Title: rpsJ, Small ribosomal subunit protein uS10 in Pseudomonas putida [Q88QN6]

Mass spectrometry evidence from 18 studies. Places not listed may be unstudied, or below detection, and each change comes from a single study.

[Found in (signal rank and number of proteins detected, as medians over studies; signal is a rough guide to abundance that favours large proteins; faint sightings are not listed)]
* cultured cells  rank 55 of 2000 (17 studies, middle half 50 to 65)

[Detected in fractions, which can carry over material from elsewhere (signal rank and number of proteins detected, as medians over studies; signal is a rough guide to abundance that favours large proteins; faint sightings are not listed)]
* cultured cells, membranes  rank 160 of 2400 (1 study)

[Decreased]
* 2-aminoethylphosphonate as sole phosphorus source vs low phosphate [membrane-enriched fraction of cultured Pseudomonas putida BIRD-1 ΔaepXVW mutant cells]: 1.9x (n=3)
* acetate vs glucose as carbon source [Pseudomonas putida KT2440 wild-type strain cultures]: 1.8x (n=3)
* CRISPRi of PP_0812, PP_0815 vs control strain [Pseudomonas putida KT2440 isoprenol-producing CRISPRi strains]: 1.5x (n=3)
* CRISPRi of PP_0813, PP_0814 vs control strain [Pseudomonas putida KT2440 isoprenol-producing CRISPRi strains]: 1.7x (n=3)
* CRISPRi of PP_0813, PP_0815, PP_1317 vs control strain [Pseudomonas putida KT2440 isoprenol-producing CRISPRi strains]: 2x (n=3)
* CRISPRi PP_0368+PP_0751+PP_0812+PP_0815 vs control strain [Pseudomonas putida KT2440 CRISPRi strains engineered for isoprenol production]: 1.6x (n=3)
* CRISPRi PP_0368+PP_0751+PP_0812 vs control strain [Pseudomonas putida KT2440 CRISPRi strains engineered for isoprenol production]: 1.7x (n=3)
* CRISPRi PP_0368+PP_0751+PP_0813 vs control strain [Pseudomonas putida KT2440 CRISPRi strains engineered for isoprenol production]: 1.8x (n=3)
* CRISPRi PP_0368+PP_0812+PP_0813+PP_0815 vs control strain [Pseudomonas putida KT2440 CRISPRi strains engineered for isoprenol production]: 1.7x (n=3); this study has 7 more such comparisons